# PE P-35:1

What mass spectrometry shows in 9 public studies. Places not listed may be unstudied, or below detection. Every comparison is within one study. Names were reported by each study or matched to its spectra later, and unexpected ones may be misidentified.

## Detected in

* blood plasma (Homo sapiens): 2 studies
* skeletal muscle (Homo sapiens): 1 study
* muscle (Homo sapiens): 1 study
* subcutaneous adipose tissue (Homo sapiens): 1 study
* visceral adipose tissue (Homo sapiens): 1 study
* 22Rv1 cells (Homo sapiens): 1 study
* umbilical cord blood plasma (Homo sapiens): 1 study
* cord blood plasma (Homo sapiens): 1 study
* frontal cortex (Homo sapiens): 1 study
* cerebral cortex (Mus musculus): 1 study
* feces (Mus musculus): 1 study

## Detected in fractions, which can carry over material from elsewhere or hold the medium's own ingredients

* frontal cortex, extracellular vesicles (Homo sapiens): 1 study
* gastrocnemius muscle, mitochondria (Rattus norvegicus): 1 study